## Pentatricopeptide repeat-containing protein 2, mitochondrial (APZ42_016913), Daphnia magna

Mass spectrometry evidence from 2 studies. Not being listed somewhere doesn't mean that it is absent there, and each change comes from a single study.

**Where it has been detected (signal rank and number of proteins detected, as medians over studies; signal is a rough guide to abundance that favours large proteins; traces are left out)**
* whole body  rank 950 of 4400 (1 study)
* gut  rank 1200 of 5000 (1 study)
* whole organism  rank 1200 of 2300 (1 study)